Lys-Asn

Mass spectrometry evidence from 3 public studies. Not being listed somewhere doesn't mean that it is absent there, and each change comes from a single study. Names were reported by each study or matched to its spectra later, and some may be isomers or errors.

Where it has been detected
  jejunum lumen (Homo sapiens)  1 study
  A549 cells (Homo sapiens)  1 study
  A549 cells (Homo sapiens with Rickettsia parkeri)  1 study
  small intestine lumen (microbial community with Homo sapiens)  1 study
  stool (microbial community with Homo sapiens)  1 study